Title: Nucleoside diphosphate kinase (NME1), Sus scrofa [A0A287AS29]

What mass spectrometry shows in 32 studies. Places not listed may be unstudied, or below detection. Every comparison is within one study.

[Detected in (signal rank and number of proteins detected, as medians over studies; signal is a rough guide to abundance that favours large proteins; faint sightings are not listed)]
  heart left ventricle — rank 99 of 3500 (1 study)
  pancreas — rank 300 of 6500 (2 studies, 220 to 370)
  cerebral cortex — rank 380 of 4600 (1 study)
  caudate nucleus — rank 480 of 5100 (1 study)
  liver — rank 580 of 5600 (1 study)
  pancreatic ductal organoids — rank 730 of 8300 (1 study)
  stomach pylorus — rank 480 of 3000 (1 study)
  proximal colon — rank 550 of 3500 (1 study)
  distal colon — rank 530 of 3200 (1 study)
  cecum — rank 570 of 3500 (1 study)
  duodenum — rank 570 of 3500 (1 study)
  cerebrospinal fluid — rank 280 of 740 (1 study)
  fermented sausage (Sus scrofa with Lactococcus lactis) — rank 470 of 1900 (1 study)
  breast — rank 510 of 2200 (1 study)
  jejunum (Sus scrofa domesticus with Porcine epidemic diarrhea virus) — rank 400 of 1300 (1 study)
  lung — rank 780 of 4600 (1 study)
  IPEC-J2 cells (Sus scrofa with Salmonella enterica) — rank 560 of 2100 (1 study)
  longissimus dorsi muscle — rank 910 of 5100 (1 study)
  jejunum — rank 480 of 1300 (1 study)
  sperm — rank 530 of 1500 (2 studies, 220 to 850)
  airway leukocytes — rank 700 of 2400 (1 study)
  IPEC-J2 cells — rank 670 of 2000 (1 study)
  ileum — rank 870 of 3300 (1 study)
  sperm — rank 650 of 1700 (1 study)
  left atrium — rank 1200 of 5200 (1 study)
  right atrium — rank 1200 of 5200 (1 study)
  right ventricle — rank 1200 of 5000 (1 study)
  jejunum — rank 1100 of 3500 (1 study)
  anterior pituitary cells — rank 1500 of 6400 (1 study)
  endometrium — rank 1400 of 5100 (1 study)
  left ventricle — rank 1400 of 5000 (1 study)
  oocytes — rank 820 of 1700 (1 study)
  artery — rank 910 of 2100 (1 study)
  lung — rank 1400 of 4200 (2 studies, 830 to 1900)
  lung lower lobe — rank 1200 of 3200 (1 study)
  blood plasma — rank 690 of 1000 (1 study)
  kidney — rank 1300 of 3300 (1 study)
  pituitary gland — rank 1800 of 6400 (1 study)
  peripheral blood mononuclear cells — rank 1200 of 2800 (1 study)
  granulosa cells — rank 1400 of 3100 (1 study)
  lung upper lobe — rank 1400 of 2900 (1 study)
  skeletal muscle — rank 1700 of 3000 (1 study)

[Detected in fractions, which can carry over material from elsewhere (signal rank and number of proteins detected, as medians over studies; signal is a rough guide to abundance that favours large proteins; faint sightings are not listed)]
  seminal plasma, extracellular vesicles — rank 340 of 1700 (1 study)
  liver, cytosol — rank 330 of 1300 (1 study)
  breast, decellularized extracellular matrix — rank 370 of 1300 (1 study)
  artery, decellularized extracellular matrix — rank 650 of 2400 (1 study)

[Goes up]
  blood plasma of female Yorkshire pigs depleted of abundant proteins, 36 h into the experiment; abdominal sepsis with early APRV vs sham laparotomy: 2.5x (n=4)
  skeletal muscle (tibialis cranialis) of 3.5-month-old pigs; Duchenne muscular dystrophy model (DMD exon 52 deletion) vs wild type: 2.3x (n=3)

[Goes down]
  longissimus dorsi muscle of large-body Lijiang pigs; 6 months vs 0 months old, large-body Lijiang pigs: 1.6x (n=3)
  longissimus dorsi muscle of small-body Lijiang pigs; 6 months vs 0 months old, small-body Lijiang pigs: 2x (n=3)